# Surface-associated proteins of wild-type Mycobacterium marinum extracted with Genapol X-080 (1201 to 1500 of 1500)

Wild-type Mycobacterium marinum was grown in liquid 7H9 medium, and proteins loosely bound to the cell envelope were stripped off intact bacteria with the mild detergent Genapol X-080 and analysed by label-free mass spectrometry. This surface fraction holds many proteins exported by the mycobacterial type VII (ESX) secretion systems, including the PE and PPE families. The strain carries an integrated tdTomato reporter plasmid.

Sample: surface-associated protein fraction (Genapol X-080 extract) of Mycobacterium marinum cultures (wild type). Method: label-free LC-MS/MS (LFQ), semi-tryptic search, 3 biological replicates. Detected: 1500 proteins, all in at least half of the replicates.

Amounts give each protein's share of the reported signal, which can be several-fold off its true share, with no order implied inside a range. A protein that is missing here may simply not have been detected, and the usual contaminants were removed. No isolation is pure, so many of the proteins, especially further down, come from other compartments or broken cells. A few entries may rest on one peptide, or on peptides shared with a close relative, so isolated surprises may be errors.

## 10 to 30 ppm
aac (Aminoglycoside 2'-N-acetyltransferase Aac)
accA1 (biotin carboxylase)
argB (Acetylglutamate kinase)
asnB (asparagine synthase (glutamine-hydrolyzing))
ceoB (Trk system potassium uptake protein TrkA)
cobQ2 (Lipid II isoglutaminyl synthase (glutamine-hydrolyzing) subunit GatD)
corA (Magnesium transport protein CorA)
csd (Cysteine desulfurase)
cyp135B4 (Cytochrome P450 135B4 Cyp135B4)
dapA (4-hydroxy-tetrahydrodipicolinate synthase)
dapF (Diaminopimelate epimerase)
dcd (dCTP deaminase, dUMP-forming)
der (GTPase Der)
desA1_1 (Acyl-[acyl-carrier protein] desaturase DesA1_1)
dfp (Coenzyme A biosynthesis bifunctional protein CoaBC)
dhaA_1 (Haloalkane dehalogenase)
dnaA (Chromosomal replication initiator protein DnaA)
echA5 (Enoyl-CoA hydratase, EchA5)
echA8_5 (Enoyl-CoA hydratase, EchA8_5)
echA8_6 (Enoyl-CoA hydratase, EchA8_6)
echA8_7 (Enoyl-CoA hydratase, EchA8_7)
egtD (Histidine N-alpha-methyltransferase)
embC (Integral membrane indolylacetylinositol arabinosyltransferase EmbC)
esxM (ESAT-6-like protein EsxM)
esxP_3 (ESAT-6-like protein)
eutC (Ethanolamine ammonia-lyase small subunit)
fab (3-oxoacyl-[acyl-carrier protein] reductase FabG)
fabG3_1 (20-beta-hydroxysteroid dehydrogenase FabG3_1)
fadE26 (Acyl-CoA dehydrogenase FadE26)
fadE7 (Acyl-CoA dehydrogenase FadE7)
fadH (NADPH dependent 2,4-dienoyl-CoA reductase FadH)
fbiB (Bifunctional F420 biosynthesis protein FbiB)
folD (Bifunctional protein FolD)
folE (GTP cyclohydrolase 1)
galU (UTP--glucose-1-phosphate uridylyltransferase)
hemD (Uroporphyrin-III C-methyltransferase HemD)
hrcA (Heat-inducible transcription repressor HrcA)
idsA2 (Geranylgeranyl pyrophosphate synthetase IdsA2)
ilvB1_2 (acetolactate synthase)
iniA (Dynamin N-terminal domain-containing protein)
leuC (3-isopropylmalate dehydratase large subunit)
lipI (Lipase LipI)
lppU (Lipoprotein LppU)
lpqF (Conserved hypothetical lipoprotein LpqF)
lpqW (Conserved lipoprotein LpqW)
mca (Mycothiol S-conjugate amidase)
mce4D (MCE-family protein Mce4D)
MMAR_0216 (Glutamine-transport ATP-binding protein ABC transporter)
MMAR_0234 (Polyketide cyclase / dehydrase and lipid transport)
MMAR_0268 (Conserved secreted protein)
MMAR_0357 (Putative S-adenosyl-L-methionine-dependent methyltransferase MMAR_0357)
MMAR_0362 (Conserved protein)
MMAR_0420 (Conserved Mce associated protein)
MMAR_0433 (CopY family transcriptional regulator)
MMAR_0447 (NYN domain-containing protein)
MMAR_0481 (Uncharacterized protein)
MMAR_0512 (Succinate dehydrogenase (Membrane anchor subunit))
MMAR_0518 (Tetracyclin repressor-like C-terminal domain-containing protein)
MMAR_0542 (Conserved membrane protein)
MMAR_0560 (SnoaL-like domain-containing protein)
MMAR_0566 (Enoyl reductase (ER) domain-containing protein)
MMAR_0572 (PE-PGRS family protein)
MMAR_0574 (Aminobenzoate oxygenase)
MMAR_0672 (Conserved protein)
MMAR_0757 (Dehydrogenase/reductase)
MMAR_0763 (DinB superfamily protein)
MMAR_0775 (Conserved transmembrane transport protein-MmpL family)
MMAR_0806 (PE-PGRS family protein)
MMAR_0822 (Exopolyphosphatase 1)
MMAR_0841 (Glutaredoxin)
MMAR_0877 (Conserved hypothetical membrane protein)
MMAR_0892 (Glyoxalase)
MMAR_0954 (Imidazolonepropionase)
MMAR_0989 (PE-PGRS family protein)
MMAR_1042 (Conserved protein)
MMAR_1135 (Anti-sigma-D factor RsdA sigma factor binding region domain-containing protein)
MMAR_1164 (Methyltransferase)
MMAR_1168 (Conserved hypothetical GTP/ATP-binding protein)
MMAR_1194 (Uncharacterized protein)
MMAR_1255 (Conserved protein)
MMAR_1337 (histidine kinase)
MMAR_1367 (Uncharacterized protein)
MMAR_1448 (Probable copper-exporting P-type ATPase V)
MMAR_1507 (Alpha-acetolactate decarboxylase)
MMAR_1518 (Conserved protein)
MMAR_1546 (Conserved secreted protein)
MMAR_1554 (Conserved hypothetical secreted protein)
MMAR_1572 (Hypothetical alanine and valine rich protein)
MMAR_1667 (Conserved membrane protein)
MMAR_1695 (Regulatory protein)
MMAR_1843 (Conserved hypothetical membrane protein)
MMAR_1844 (Amidotransferase)
MMAR_1930 (Conserved protein)
MMAR_1949 (PE family protein)
MMAR_1950 (PPE family protein, PPE15_1)
MMAR_1965 (Short chain dehydrogenase)
MMAR_2020 (DNA-binding protein)
MMAR_2025 (SAM-dependent methyltransferase)
MMAR_2059 (Uncharacterized protein)
MMAR_2067 (PE-PGRS family protein)
MMAR_2136 (Conserved hypothetical metal transport protein)
MMAR_2156 (Conserved protein)
MMAR_2263 (Unidentified antibiotic-transport ATP-binding protein ABC transporter)
MMAR_2321 (Conserved hypothetical acyltransferase)
MMAR_2325 (WbqC-like protein family protein)
MMAR_2334 (Nucleotidyltransferase)
MMAR_2339 (SAM-dependent methyltransferase)
MMAR_2345 (Carboxymuconolactone decarboxylase-like domain-containing protein)
MMAR_2442 (Conserved protein)
MMAR_2505 (NUDIX hydrolase)
MMAR_2554 (Conserved hypothetical secreted protein)
MMAR_2572 (Conserved secreted protein)
MMAR_2594 (Conserved secreted protein)
MMAR_2706 (Conserved protein)
MMAR_2721 (Thioesterase domain-containing protein)
MMAR_2750 (Conserved protein)
MMAR_2791 (Putative S-adenosyl-L-methionine-dependent methyltransferase MMAR_2791)
MMAR_2906 (Conserved hypothetical membrane protein)
MMAR_3036 (Pyridoxamine 5'-phosphate oxidase N-terminal domain-containing protein)
MMAR_3047 (Methyltransferase type 12 domain-containing protein)
MMAR_3063 (Conserved hypothetical membrane protein)
MMAR_3082 (Conserved protein)
MMAR_3115 (Phosphoglycerate mutase)
MMAR_3199 (PE-PGRS family protein)
MMAR_3272 (Fatty acyl-AMP ligase)
MMAR_3353 (Conserved hypothetical membrane protein)
MMAR_3358 (Conserved hypothetical proline rich protein)
MMAR_3400 (PE-PGRS family protein)
MMAR_3487 (Nitroreductase domain-containing protein)
MMAR_3546 (PPE family protein, PPE5)
MMAR_3555 (Saccharopine dehydrogenase)
MMAR_3558 (Aminotransferase (Adenosylmethionine-8-amino-7-oxononanoate) BioA)
MMAR_3568 (Conserved hypothetical proline-rich protein)
MMAR_3613 (Conserved hypothetical secreted protein)
MMAR_3627 (HTH marR-type domain-containing protein)
MMAR_3775 (Conserved membrane protein)
MMAR_3815 (Uncharacterized protein)
MMAR_3858 (Helicase HerA-like C-terminal domain-containing protein)
MMAR_4096 (L-threonylcarbamoyladenylate synthase)
MMAR_4111 (Pyridoxamine 5'-phosphate oxidase)
MMAR_4180 (Oxidoreductase)
MMAR_4240 (PPE family protein, PPE18)
MMAR_4277 (Low molecular weight T-cell antigen TB8.4)
MMAR_4343 (Conserved protein)
MMAR_4398 (PE-PGRS family protein, PE_PGRS9_3)
MMAR_4411 (2,4-diaminopentanoate dehydrogenase C-terminal domain-containing protein)
MMAR_4555 (Intracellular chorismate mutase)
MMAR_4610 (Conserved hypothetical membrane protein)
MMAR_4620 (Antitoxin)
MMAR_4624 (Conserved protein)
MMAR_4632 (FAD-dependent oxidoreductase 2 FAD-binding domain-containing protein)
MMAR_4822 (PE-PGRS family protein)
MMAR_5036 (Short-chain type dehydrogenase/reductase)
MMAR_5150 (Fido domain-containing protein)
MMAR_5157 (Conserved membrane protein)
MMAR_5182 (Anti-anti-sigma regulatory factor)
MMAR_5328 (Uncharacterized protein)
MMAR_5332 (Oxidoreductase)
MMAR_5370 (Conserved transmembrane protein)
MMAR_5381 (Rieske domain-containing protein)
MMAR_5389 (Phosphoglycerate mutase)
MMAR_5485 (Membrane protein insertase YidC)
MMAR_p19 (Antitoxin)
moeA2 (Molybdopterin molybdenumtransferase)
mraZ (Transcriptional regulator MraZ)
mtr (NADPH-dependent mycothiol reductase Mtr)
murC (UDP-N-acetylmuramate--L-alanine ligase)
nadA (Quinolinate synthase)
nuoJ (NADH-quinone oxidoreductase subunit J)
nuoM (NADH dehydrogenase I (Chain M) NuoM (NADH-ubiquinone oxidoreductase chain M))
obg (GTPase Obg)
orn (Oligoribonuclease)
pbpB (Penicillin-binding membrane protein PbpB)
pepE (Dipeptidase PepE)
pgi (Glucose-6-phosphate isomerase)
phoS3 (Phosphate-binding protein)
pip (Proline iminopeptidase)
ppgK (Polyphosphate glucokinase PpgK)
prfA (Peptide chain release factor 1)
proC (Pyrroline-5-carboxylate reductase)
proS (Proline--tRNA ligase)
ptrB (Protease II (Oligopeptidase B), PtrB)
putA_2 (Aldehyde dehydrogenase)
recG (ATP-dependent DNA helicase RecG)
ribD (Bifunctional enzyme riboflavin biosynthesis protein RibD)
rnz (Ribonuclease Z)
rskA (Anti-sigma-K factor RskA)
sirR (Manganese transport regulator)
trpD (Anthranilate phosphoribosyltransferase)
trpG (Anthranilate synthase component II TrpG)
tyrA (Prephenate dehydrogenase TyrA)
zur (Zinc uptake regulation protein)

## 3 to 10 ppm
alc (Probable allantoicase)
atpC (ATP synthase epsilon chain)
coaE (Dephospho-CoA kinase)
cysD (Sulfate adenylyltransferase subunit 2)
dhmA (Haloalkane dehalogenase)
echA3_1 (Enoyl-CoA hydratase, EchA3_1)
embB (Integral membrane indolylacetylinositol arabinosyltransferase EmbB)
ercc3 (DNA 3'-5' helicase)
fadD19 (Medium/long-chain-fatty-acid--CoA/3-oxocholest-4-en-26-oate--CoA ligase)
fadE20 (Acyl-CoA dehydrogenase FadE20)
fdxB (Electron transfer protein FdxB)
galE6 (UDP-glucose 4-epimerase, GalE6)
gcvB (Glycine dehydrogenase (decarboxylating))
gdpD (Glycerolphosphodiesterase GdpD)
glnA3 (Glutamine synthetase GlnA3)
gloA_2 (Glyoxalase, GloA_2)
gnd2 (6-phosphogluconate dehydrogenase, decarboxylating Gnd2)
hypE (Hydrogenase maturation factor, HypE)
icl (Isocitrate lyase)
ilvA (L-threonine dehydratase)
ispD (2-C-methyl-D-erythritol 4-phosphate cytidylyltransferase)
MMAR_0235 (Pyridoxamine 5'-phosphate oxidase)
MMAR_0253 (Conserved protein)
MMAR_0355 (Transcriptional regulatory protein (Possibly TetR-family))
MMAR_0358 (Putative S-adenosyl-L-methionine-dependent methyltransferase MMAR_0358)
MMAR_0445 (Conserved transmembrane protein)
MMAR_0456 (Conserved protein)
MMAR_0752 (Conserved ATPase)
MMAR_0779 (Peptidase)
MMAR_0947 (Conserved hypothetical membrane protein)
MMAR_0963 (Conserved hypothetical membrane protein)
MMAR_0993 (Dioxygenase)
MMAR_1001 (Acyl-CoA dehydrogenase)
MMAR_1068 (Putative S-adenosyl-L-methionine-dependent methyltransferase MMAR_1068)
MMAR_1182 (Exported protein)
MMAR_1457 (Uncharacterized protein)
MMAR_1540 (Conserved hypothetical membrane protein)
MMAR_1614 (Short chain dehydrogenase)
MMAR_1700 (ACT domain-containing protein)
MMAR_1707 (Conserved hypothetical membrane protein)
MMAR_1829 (PE-PGRS family protein)
MMAR_1966 (Conserved protein)
MMAR_2054 (Conserved hypothetical secreted protein)
MMAR_2060 (Catalase-related peroxidase)
MMAR_2076 (UspA domain-containing protein)
MMAR_2093 (Nudix hydrolase domain-containing protein)
MMAR_2155 (Conserved membrane glycine rich protein)
MMAR_2298 (Two-component regulator-receiver domain)
MMAR_2342
MMAR_2502 (Conserved hypothetical membrane protein)
MMAR_2627 (Oxidoreductase)
MMAR_2749 (TfoX N-terminal domain-containing protein)
MMAR_2775 (Oxidoreductase)
MMAR_2830 (HTH tetR-type domain-containing protein)
MMAR_2892 (RNA-binding protein)
MMAR_2893 (Uncharacterized protein)
MMAR_2904 (S-adenosyl-L-methionine-dependent methyltransferase)
MMAR_2922 (Conserved hypothetical O-methyltransferase)
MMAR_3024 (Conserved membrane protein)
MMAR_3241 (Conserved transmembrane protein)
MMAR_3288 (Conserved membrane protein)
MMAR_3301 (Conserved protein)
MMAR_3335 (PucR family transcriptional regulator)
MMAR_3375 (Luciferase-like domain-containing protein)
MMAR_3384 (Conserved hypothetical hydroxylase)
MMAR_3409 (Dihydroorotate dehydrogenase)
MMAR_3597 (ATP-dependent endonuclease (Old family))
MMAR_3631 (acyl-CoA oxidase)
MMAR_3649 (Uncharacterized protein)
MMAR_3692 (Lysine N-acyltransferase MbtK)
MMAR_3755 (Adenylate or guanylate cyclase)
MMAR_3774 (Conserved hypothetical membrane protein)
MMAR_3968 (Conserved protein)
MMAR_4270 (PE-PGRS family protein)
MMAR_4363 (Carboxylic ester hydrolase)
MMAR_4571 (PE-PGRS family protein)
MMAR_4638 (Conserved protein)
MMAR_4784 (Dehydrogenase)
MMAR_4900 (Conserved hypothetical secreted protein)
MMAR_5184 (Conserved hypothetical regulatory protein)
MMAR_5269 (Conserved hypothetical transmembrane protein)
MMAR_5379 (Acyltransferase)
MMAR_5411 (Luciferase-like domain-containing protein)
MMAR_5445 (Conserved hypothetical transmembrane protein)
mmpL13_1 (Conserved transmembrane transport protein MmpL13_1)
mmsA (methylmalonate-semialdehyde dehydrogenase (CoA acylating))
mnmA (tRNA-specific 2-thiouridylase MnmA)
nudC (NAD(+) diphosphatase)
oppD (Oligopeptide-transport ATP-binding protein ABC transporter OppD)
pknD (non-specific serine/threonine protein kinase)
ppc (Phosphoenolpyruvate carboxylase)
purA (Adenylosuccinate synthetase)
recN (DNA repair protein RecN)
rhlE (RNA helicase)
rpmG2 (Large ribosomal subunit protein bL33B)
rsmG (Ribosomal RNA small subunit methyltransferase G)
scoA (Succinyl-CoA:3-ketoacid-coenzyme A transferase (Alpha subunit) ScoA)
sdhD (Succinate dehydrogenase (Hydrophobic membrane anchor subunit) SdhD)
sigD (RNA polymerase sigma factor)
sigK (Alternative RNA polymerase sigma factor SigK)
smc (Chromosome partition protein Smc)
sthA (Soluble pyridine nucleotide transhydrogenase)
tmk (Thymidylate kinase)
trpS (Tryptophan--tRNA ligase)
trxA (Thioredoxin TrxA)
uppS (Isoprenyl transferase)
yfiH (Purine nucleoside phosphorylase)

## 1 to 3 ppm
MMAR_2224 (Conserved hypothetical membrane protein)